**LsmAD domain-containing protein (NCU05400) in Neurospora crassa**

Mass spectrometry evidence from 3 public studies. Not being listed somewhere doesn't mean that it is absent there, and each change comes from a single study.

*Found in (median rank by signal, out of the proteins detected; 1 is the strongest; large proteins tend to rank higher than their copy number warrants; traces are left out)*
mycelium  no. 530 of 3600 (1 study)
cultured cells  no. 630 of 3200 (2 studies, 450 to 820)
conidia  no. 810 of 3600 (1 study)